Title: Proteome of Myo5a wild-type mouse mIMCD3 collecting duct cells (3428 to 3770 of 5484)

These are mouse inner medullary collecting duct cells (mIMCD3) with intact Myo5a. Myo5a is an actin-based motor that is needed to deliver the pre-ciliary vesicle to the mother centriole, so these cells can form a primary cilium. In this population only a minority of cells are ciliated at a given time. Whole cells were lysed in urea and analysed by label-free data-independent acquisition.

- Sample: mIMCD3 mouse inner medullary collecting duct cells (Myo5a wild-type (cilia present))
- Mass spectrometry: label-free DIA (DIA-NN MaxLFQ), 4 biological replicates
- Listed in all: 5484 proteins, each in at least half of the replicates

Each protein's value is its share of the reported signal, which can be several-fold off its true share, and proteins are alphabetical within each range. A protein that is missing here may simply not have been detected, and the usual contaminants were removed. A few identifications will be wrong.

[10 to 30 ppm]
Aars2 (Alanine--tRNA ligase, mitochondrial); Abhd14b (Putative protein-lysine deacylase ABHD14B); Abitram (Protein Abitram); Acsl1 (Long-chain-fatty-acid--CoA ligase 1); Adam9 (Disintegrin and metalloproteinase domain-containing protein 9); Afg1l (AFG1-like ATPase); Agap1 (Arf-GAP with GTPase, ANK repeat and PH domain-containing protein 1); Ahctf1 (Protein ELYS); Akt1 (RAC-alpha serine/threonine-protein kinase); Alg2 (Alpha-1,3/1,6-mannosyltransferase ALG2); Alkbh7 (Alpha-ketoglutarate-dependent dioxygenase alkB homolog 7, mitochondrial); Ankrd28 (Serine/threonine-protein phosphatase 6 regulatory ankyrin repeat subunit A); Ankrd54 (Ankyrin repeat domain-containing protein 54); Ap1g2 (AP-1 complex subunit gamma-like 2).
Ap1s1 (AP-1 complex subunit sigma-1A); Apbb2 (Amyloid beta precursor protein binding family B member 2); Apobr (Apolipoprotein B receptor); Apool (MICOS complex subunit Mic27); Appl2 (DCC-interacting protein 13-beta); Arhgef16 (Rho guanine nucleotide exchange factor 16); Arhgef5 (Rho guanine nucleotide exchange factor 5); Arid4b (AT-rich interactive domain-containing protein 4B); Arsa (Arylsulfatase A); Atg16l1 (Autophagy-related protein 16-1); Atp13a3 (Polyamine-transporting ATPase 13A3); Atpaf1 (ATP synthase mitochondrial F1 complex assembly factor 1); Atpaf2 (ATP synthase mitochondrial F1 complex assembly factor 2); Aurka (Aurora kinase A).
Bbs1 (BBSome complex member BBS1); Bmp2k (BMP-2-inducible protein kinase); Bod1l (Biorientation of chromosomes in cell division protein 1-like 1); Borcs7 (BLOC-1-related complex subunit 7); Brms1l (Breast cancer metastasis-suppressor 1-like protein); Cadm1 (Cell adhesion molecule 1); Camk1 (Calcium/calmodulin-dependent protein kinase type 1); Casc3 (Protein CASC3); Ccdc47 (PAT complex subunit CCDC47); Ccdc86 (Coiled-coil domain-containing protein 86); Ccdc88a (Girdin); Cd109 (CD109 antigen); Cd82 (CD82 antigen); Cdc27 (Cell division cycle protein 27 homolog).
Cdc37l1 (Hsp90 co-chaperone Cdc37-like 1); Cdk17 (Cyclin-dependent kinase 17); Cdk5rap2 (CDK5 regulatory subunit-associated protein 2); Chm (Rab proteins geranylgeranyltransferase component A 1); Chmp2b (Charged multivesicular body protein 2b); Chmp3 (Charged multivesicular body protein 3); Ckap2 (Cytoskeleton-associated protein 2); Ckap5 (Cytoskeleton-associated protein 5); Clspn (Claspin); Cnnm3 (Metal transporter CNNM3); Cnot10 (CCR4-NOT transcription complex subunit 10); Cnot6 (CCR4-NOT transcription complex subunit 6); Cnot6l (CCR4-NOT transcription complex subunit 6-like); Cnp (2',3'-cyclic-nucleotide 3'-phosphodiesterase).
Cobl (Protein cordon-bleu); Cog1 (Conserved oligomeric Golgi complex subunit 1); Cog8 (Conserved oligomeric Golgi complex subunit 8); Comtd1 (Catechol O-methyltransferase domain-containing protein 1); Cops7b (COP9 signalosome complex subunit 7b); Cript (Cysteine-rich PDZ-binding protein); Csrp1 (Cysteine and glycine-rich protein 1); Csrp2 (Cysteine and glycine-rich protein 2); Ctdspl2 (CTD small phosphatase-like protein 2); Ctps2 (CTP synthase 2); Cwc25 (Pre-mRNA-splicing factor CWC25 homolog); Cyb5b (Cytochrome b5 type B); Czib (CXXC motif containing zinc binding protein); Dcaf1 (DDB1- and CUL4-associated factor 1).
Dctn4 (Dynactin subunit 4); Ddhd2 (Triacylglycerol hydrolase DDHD2); Derpc (Decreased expression in renal and prostate cancer protein); Dis3l2 (DIS3-like exonuclease 2); Dmac2l (ATP synthase subunit s, mitochondrial); Dnase2 (Deoxyribonuclease-2-alpha); DSCC1 (Sister chromatid cohesion protein DCC1); Dtl (Denticleless protein homolog); Dusp12 (Dual specificity protein phosphatase 12); Dyrk1a (Dual specificity tyrosine-phosphorylation-regulated kinase 1A); Eaf1 (ELL-associated factor 1); Eef1akmt1 (EEF1A lysine methyltransferase 1); Eif2b4 (Translation initiation factor eIF2B subunit delta); Eif4enif1 (Eukaryotic translation initiation factor 4E transporter).
Eif4g3 (Eukaryotic translation initiation factor 4 gamma 3); Emc7 (Endoplasmic reticulum membrane protein complex subunit 7); Enpp5 (Ectonucleotide pyrophosphatase/phosphodiesterase family member 5); Eogt (EGF domain-specific O-linked N-acetylglucosamine transferase); Ep300 (Histone acetyltransferase p300); Epn3 (Epsin-3); Erlec1 (Endoplasmic reticulum lectin 1); Esyt2 (Extended synaptotagmin-2); Exosc10 (Exosome complex component 10); F8a1 (40-kDa huntingtin-associated protein); Fahd1 (Oxaloacetate tautomerase FAHD1, mitochondrial); Fam107b (Protein FAM107B); Fam114a1 (Protein Noxp20); Fastkd2 (FAST kinase domain-containing protein 2, mitochondrial).
Fgd3 (FYVE, RhoGEF and PH domain-containing protein 3); Fhod1 (FH1/FH2 domain-containing protein 1); Fig4 (Polyphosphoinositide phosphatase); Fmnl1 (Formin-like protein 1); Frs2 (Fibroblast growth factor receptor substrate 2); Fv1 (Friend virus susceptibility protein 1); Fyn (Tyrosine-protein kinase Fyn); Gabarapl2 (Gamma-aminobutyric acid receptor-associated protein-like 2); Galc (Galactocerebrosidase); Ggps1 (Geranylgeranyl pyrophosphate synthase); Gigyf1 (GRB10-interacting GYF protein 1); Gins2 (DNA replication complex GINS protein PSF2); Gnpda1 (Glucosamine-6-phosphate deaminase 1); Gosr1 (Golgi SNAP receptor complex member 1).
Gosr2 (Golgi SNAP receptor complex member 2); Grk2 (Beta-adrenergic receptor kinase 1); Gstm2 (Glutathione S-transferase Mu 2); Gtf2h2 (General transcription factor IIH subunit 2); Gtpbp10 (GTP-binding protein 10); Haus1 (HAUS augmin-like complex subunit 1); Haus4 (HAUS augmin-like complex subunit 4); Hbs1l (HBS1-like protein); Hdac7 (Histone deacetylase 7); Heatr5b (HEAT repeat-containing protein 5B); Heatr6 (HEAT repeat-containing protein 6); Hexim1 (Protein HEXIM1); Hid1 (Protein HID1); Hip1r (Huntingtin-interacting protein 1-related protein).
Hmgn2 (Non-histone chromosomal protein HMG-17); Hmmr (Hyaluronan mediated motility receptor); Hook2 (Protein Hook homolog 2); Hpcal1 (Hippocalcin-like protein 1); Hs2st1 (Heparan sulfate 2-O-sulfotransferase 1); Hspa13 (Heat shock 70 kDa protein 13); Ift25 (Intraflagellar transport protein 25 homolog); Ift27 (Intraflagellar transport protein 27 homolog); Inip (SOSS complex subunit C); Ints14 (Integrator complex subunit 14); Ipo8 (Importin-8); Irf3 (Interferon regulatory factor 3); Kat5 (Histone acetyltransferase KAT5); Kif13a (Kinesin-like protein KIF13A).
Kif18b (Kinesin-like protein KIF18B); Kirrel1 (Kin of IRRE-like protein 1); Kpna1 (Importin subunit alpha-5); Leng8 (Leukocyte receptor cluster member 8 homolog); Lias (Lipoyl synthase, mitochondrial); Lmln (Leishmanolysin-like peptidase); Lonp2 (Lon protease homolog 2, peroxisomal); Loxl4 (Lysyl oxidase homolog 4); Lrch4 (Leucine-rich repeat and calponin homology domain-containing protein 4); Maff (Transcription factor MafF); Map1b (Microtubule-associated protein 1B); Map1lc3a (Microtubule-associated protein 1 light chain 3 alpha); Map2k3 (Dual specificity mitogen-activated protein kinase kinase 3); Marf1 (Meiosis regulator and mRNA stability factor 1).
Mcl1 (Induced myeloid leukemia cell differentiation protein Mcl-1 homolog); Mcm3ap (Germinal-center associated nuclear protein); Med30 (Mediator of RNA polymerase II transcription subunit 30); Mlf2 (Myeloid leukemia factor 2); Mon2 (Protein MON2 homolog); Morc3 (MORC family CW-type zinc finger protein 3); Mplkip (M-phase-specific PLK1-interacting protein); Mpp7 (MAGUK p55 subfamily member 7); Mrgbp (MRG/MORF4L-binding protein); Mrtfb (Myocardin-related transcription factor B); Msi2 (RNA-binding protein Musashi homolog 2); Mtif3 (Translation initiation factor IF-3, mitochondrial); Mtmr2 (Phosphatidylinositol-3,5-bisphosphate 3-phosphatase MTMR2); Mtmr9 (Myotubularin-related protein 9).
Mtor (Serine/threonine-protein kinase mTOR); Naa20 (N-alpha-acetyltransferase 20); Nbeal2 (Neurobeachin-like protein 2); Ncor2 (Nuclear receptor corepressor 2); Ndufa12 (NADH dehydrogenase [ubiquinone] 1 alpha subcomplex subunit 12); Ndufaf2 (NADH dehydrogenase [ubiquinone] 1 alpha subcomplex assembly factor 2); Ndufaf3 (NADH dehydrogenase [ubiquinone] 1 alpha subcomplex assembly factor 3); Ndufb5 (NADH dehydrogenase [ubiquinone] 1 beta subcomplex subunit 5, mitochondrial); Ndufb7 (NADH dehydrogenase [ubiquinone] 1 beta subcomplex subunit 7); Nelfb (Negative elongation factor B); Nme3 (Nucleoside diphosphate kinase 3); Notch2 (Neurogenic locus notch homolog protein 2); Nqo2 (Ribosyldihydronicotinamide dehydrogenase [quinone]); Nrde2 (Nuclear exosome regulator NRDE2).
Nt5dc3 (5'-nucleotidase domain-containing protein 3); Nudt12 (NAD-capped RNA hydrolase NUDT12); Orc3 (Origin recognition complex subunit 3); P2rx4 (P2X purinoceptor 4); Parp4 (Protein mono-ADP-ribosyltransferase PARP4); Pask (PAS domain-containing serine/threonine-protein kinase); Paxip1 (PAX-interacting protein 1); Pcbd2 (Pterin-4-alpha-carbinolamine dehydratase 2); Pcbp3 (Poly(rC)-binding protein 3); Pde4dip (Myomegalin); Pex11b (Peroxisomal membrane protein 11B); Pfkfb2 (6-phosphofructo-2-kinase/fructose-2,6-bisphosphatase 2); Pggt1b (Geranylgeranyl transferase type-1 subunit beta); Pgm3 (Phosphoacetylglucosamine mutase).
Phf14 (PHD finger protein 14); Pi4ka (Phosphatidylinositol 4-kinase alpha); Pik3r4 (Phosphoinositide 3-kinase regulatory subunit 4); Pin4 (Peptidyl-prolyl cis-trans isomerase NIMA-interacting 4); Pip4k2b (Phosphatidylinositol 5-phosphate 4-kinase type-2 beta); Pip5k1a (Phosphatidylinositol 4-phosphate 5-kinase type-1 alpha); Pkn1 (Serine/threonine-protein kinase N1); Pkp3 (Plakophilin-3); Pkp4 (Plakophilin-4); Pla2g4a (Cytosolic phospholipase A2); Plekha7 (Pleckstrin homology domain-containing family A member 7); Plk1 (Serine/threonine-protein kinase PLK1); Plscr1 (Phospholipid scramblase 1); Poglut3 (Protein O-glucosyltransferase 3).
Pole (DNA polymerase epsilon catalytic subunit A); Pon3 (Serum paraoxonase/lactonase 3); Ppif (Peptidyl-prolyl cis-trans isomerase F, mitochondrial); Ppm1f (Protein phosphatase 1F); Ppp1r13l (RelA-associated inhibitor); Ppp2r5a (Serine/threonine-protein phosphatase 2A 56 kDa regulatory subunit alpha isoform); Preb (Guanine nucleotide-exchange factor SEC12); Prepl (Prolyl endopeptidase-like); Prkcb (Protein kinase C beta type); Prmt6 (Protein arginine N-methyltransferase 6); Prmt7 (Protein arginine N-methyltransferase 7); Ptpn6 (Tyrosine-protein phosphatase non-receptor type 6); Ptpra (Receptor-type tyrosine-protein phosphatase alpha); Pus10 (tRNA pseudouridine synthase Pus10).
Q6PIU9 (Uncharacterized protein FLJ45252 homolog); Qtrt2 (Queuine tRNA-ribosyltransferase accessory subunit 2); Rab12 (Ras-related protein Rab-12); Rab13 (Ras-related protein Rab-13); Rab32 (Ras-related protein Rab-32); Rab3a (Ras-related protein Rab-3A); Rabggtb (Geranylgeranyl transferase type-2 subunit beta); Rabl2 (Rab-like protein 2A); Rad51 (DNA repair protein RAD51 homolog 1); Rbck1 (RanBP-type and C3HC4-type zinc finger-containing protein 1); Rbm27 (RNA-binding protein 27); Rdh14 (Retinol dehydrogenase 14); Rel (Proto-oncogene c-Rel); Relch (RAB11-binding protein RELCH).
Rell1 (RELT-like protein 1); Rere (Arginine-glutamic acid dipeptide repeats protein); Rexo4 (RNA exonuclease 4); Rgl3 (Ral guanine nucleotide dissociation stimulator-like 3); Rhod (Rho-related GTP-binding protein RhoD); Rhog (Rho-related GTP-binding protein RhoG); Rictor (Rapamycin-insensitive companion of mTOR); Rin1 (Ras and Rab interactor 1); Ripk1 (Receptor-interacting serine/threonine-protein kinase 1); Ripor1 (Rho family-interacting cell polarization regulator 1); Rlig1 (RNA ligase 1); Rnf25 (E3 ubiquitin-protein ligase RNF25); Rpp38 (Ribonuclease P protein subunit p38); Rps19bp1 (Active regulator of SIRT1).
Rptor (Regulatory-associated protein of mTOR); Rpusd3 (Mitochondrial mRNA pseudouridine synthase Rpusd3); Rsbn1 (Lysine-specific demethylase 9); Rsl24d1 (Probable ribosome biogenesis protein RLP24); Rufy3 (Protein RUFY3); Rwdd1 (RWD domain-containing protein 1); Samd9l (Sterile alpha motif domain-containing protein 9-like); Sap130 (Histone deacetylase complex subunit SAP130); Sap30bp (SAP30-binding protein); Scly (Selenocysteine lyase); Scoc (Short coiled-coil protein); Sec11a (Signal peptidase complex catalytic subunit SEC11A); Sel1l (Protein sel-1 homolog 1); Sestd1 (SEC14 domain and spectrin repeat-containing protein 1).
Setd2 (Histone-lysine N-methyltransferase SETD2); Sgf29 (SAGA-associated factor 29); Sgpl1 (Sphingosine-1-phosphate lyase 1); Sipa1l1 (Signal-induced proliferation-associated 1-like protein 1); Sirt2 (NAD-dependent protein deacetylase sirtuin-2); Ska3 (SKA complex subunit 3); Slc38a2 (Sodium-coupled neutral amino acid symporter 2); Slx9 (Ribosome biogenesis protein SLX9 homolog); Smad3 (Mothers against decapentaplegic homolog 3); Smarcal1 (SWI/SNF-related matrix-associated actin-dependent regulator of chromatin subfamily A-like protein 1); Smarcd1 (SWI/SNF-related matrix-associated actin-dependent regulator of chromatin subfamily D member 1); Snta1 (Alpha-1-syntrophin); Snx16 (Sorting nexin-16); Sorbs1 (Sorbin and SH3 domain-containing protein 1).
Sort1 (Sortilin); Spag5 (Sperm-associated antigen 5); Spc24 (Kinetochore protein Spc24); Spcs2 (Signal peptidase complex subunit 2); Spin1 (Spindlin-1); Srek1 (Splicing regulatory glutamine/lysine-rich protein 1); Srpra (Signal recognition particle receptor subunit alpha); Ssna1 (Microtubule nucleation factor SSNA1); St14 (Suppressor of tumorigenicity 14 protein homolog); Stau2 (Double-stranded RNA-binding protein Staufen homolog 2); Stk4 (Serine/threonine-protein kinase 4); Ston1 (Stonin-1); Sugp1 (SURP and G-patch domain-containing protein 1); Supv3l1 (ATP-dependent RNA helicase SUPV3L1, mitochondrial).
Surf1 (Surfeit locus protein 1); Swap70 (Switch-associated protein 70); Syap1 (Synapse-associated protein 1); Synj2bp (Synaptojanin-2-binding protein); Taf5l (TAF5-like RNA polymerase II p300/CBP-associated factor-associated factor 65 kDa subunit 5L); Taf6 (Transcription initiation factor TFIID subunit 6); Taf7 (Transcription initiation factor TFIID subunit 7); Tarbp2 (RISC-loading complex subunit TARBP2); Tbc1d1 (TBC1 domain family member 1); Tex30 (Testis-expressed protein 30); Timeless (Protein timeless homolog); Tinf2 (TERF1-interacting nuclear factor 2); Tmem106b (Transmembrane protein 106B); Tns2 (Tensin-2).
Topbp1 (DNA topoisomerase 2-binding protein 1); Tpbg (Trophoblast glycoprotein); Tpp1 (Tripeptidyl-peptidase 1); Tprg1l (Tumor protein p63-regulated gene 1-like protein); Trim32 (E3 ubiquitin-protein ligase TRIM32); Trip4 (Activating signal cointegrator 1); Trmt10c (tRNA methyltransferase 10 homolog C); Tsen34 (tRNA-splicing endonuclease subunit Sen34); Tspyl1 (Testis-specific Y-encoded-like protein 1); Ube2t (Ubiquitin-conjugating enzyme E2 T); Ube4b (Ubiquitin conjugation factor E4 B); Ubxn6 (UBX domain-containing protein 6); Uckl1 (Uridine-cytidine kinase-like 1); Ufc1 (Ubiquitin-fold modifier-conjugating enzyme 1).
Unc13d (Protein unc-13 homolog D); Unk (RING finger protein unkempt homolog); Upf2 (Regulator of nonsense transcripts 2); Usp6nl (USP6 N-terminal-like protein); Utp23 (rRNA-processing protein UTP23 homolog); Utp25 (U3 small nucleolar RNA-associated protein 25 homolog); Vldlr (Very low-density lipoprotein receptor); Vps26b (Vacuolar protein sorting-associated protein 26B); Vps41 (Vacuolar protein sorting-associated protein 41 homolog); Vti1a (Vesicle transport through interaction with t-SNAREs homolog 1A); Wac (WW domain-containing adapter protein with coiled-coil); Washc2 (WASH complex subunit 2); Wdr45b (WD repeat domain phosphoinositide-interacting protein 3); Wdr54 (WD repeat-containing protein 54).
Wdr7 (WD repeat-containing protein 7); Wipf2 (WAS/WASL-interacting protein family member 2); Wwp2 (NEDD4-like E3 ubiquitin-protein ligase WWP2); Yeats2 (YEATS domain-containing protein 2); Ykt6 (Synaptobrevin homolog YKT6); Zfyve16 (Zinc finger FYVE domain-containing protein 16); Zmym2 (Zinc finger MYM-type protein 2).